## Macaca fascicularis SYPL1 (MARVEL domain-containing protein)

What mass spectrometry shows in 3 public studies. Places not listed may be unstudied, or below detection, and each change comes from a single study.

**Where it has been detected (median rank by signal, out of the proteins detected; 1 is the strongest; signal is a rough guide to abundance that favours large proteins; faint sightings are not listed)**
- sperm; no. 500 of 1500 (1 study)
- liver; no. 1000 of 4300 (1 study)

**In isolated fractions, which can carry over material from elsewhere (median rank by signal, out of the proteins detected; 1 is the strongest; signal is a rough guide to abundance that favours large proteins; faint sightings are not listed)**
- cerebral cortex, synaptosomes; no. 1400 of 7900 (1 study)